## Chromatin structure-remodeling complex subunit snf21 (snf21) in Schizosaccharomyces pombe

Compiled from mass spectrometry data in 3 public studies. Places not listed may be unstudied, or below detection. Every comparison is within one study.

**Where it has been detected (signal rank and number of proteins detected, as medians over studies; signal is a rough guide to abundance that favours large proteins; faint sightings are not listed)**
cultured cells — rank 790 of 3000 (2 studies, 670 to 920)

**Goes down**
fission yeast p41-nmt1:slp1 cells grown in EMM | thiamine (3 h, slp1 repression) vs no thiamine (3 h) | 2.5× (n=4)
fission yeast p41-nmt1:slp1 cells grown in EMM | thiamine (4 h, slp1 repression) vs 0 h | 2.8× (n=4)
fission yeast p41-nmt1:slp1 cells grown in EMM | thiamine (5 h, slp1 repression) vs 0 h | 2.4× (n=4)
fission yeast p41-nmt1:slp1 cells grown in EMM | thiamine (6 h, slp1 repression) vs 0 h | 2.8× (n=4)

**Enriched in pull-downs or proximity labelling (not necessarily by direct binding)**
anti-HA pull-downs from fission yeast cells | Ino80-3HA pull-down vs untagged control | 88× (n=3)